== Fjoh_1517 (Outer membrane protein beta-barrel domain-containing protein) in Flavobacterium johnsoniae ==

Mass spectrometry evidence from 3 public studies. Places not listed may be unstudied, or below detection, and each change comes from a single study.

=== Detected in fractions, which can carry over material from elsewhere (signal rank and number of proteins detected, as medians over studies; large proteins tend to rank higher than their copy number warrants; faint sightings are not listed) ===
  cultured cells, outer membrane [no. 44 of 1800 (1 study)]
  cultured cells, membranes [no. 82 of 1700 (2 studies, 65 to 98)]
  cultured cells, soluble fraction [no. 410 of 2400 (1 study)]

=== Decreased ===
  BamA depletion (aTC removed 6 h) vs BamA induced (with aTC), in membranes of Flavobacterium johnsoniae UW101 bamA depletion strain grown in CYE medium: 2.9× (n=3)